Ceramide species in lung tissue of saline-treated C57BL/6 mice

Whole lung tissue was taken from wild-type C57BL/6 mice given saline and analysed for ceramides by targeted LC-MS. These animals are the controls for bleomycin, a drug that injures the lung and is widely used to model pulmonary fibrosis in mice. Each ceramide listed has a sphingosine (18:1;O2) backbone joined to a different fatty acid.

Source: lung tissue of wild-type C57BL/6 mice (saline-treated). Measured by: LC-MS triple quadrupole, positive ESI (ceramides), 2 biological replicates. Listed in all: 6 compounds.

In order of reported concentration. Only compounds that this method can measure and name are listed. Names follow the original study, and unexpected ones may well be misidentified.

| Rank | Compound |
| --- | --- |
| 1 | Cer 18:1;O2/16:0 |
| 2 | Cer 18:1;O2/24:0 |
| 3 | Cer 18:1;O2/20:0 |
| 4 | Cer 18:1;O2/18:0 |
| 5 | Cer 18:1;O2/18:1 |
| 6 | Cer 18:1;O2/14:0 |

C16:0 ceramide is the most abundant species, followed by the C24:0 and C20:0 forms. Whole lung contains blood and many cell types besides fibroblasts, so this profile reflects the mixed tissue.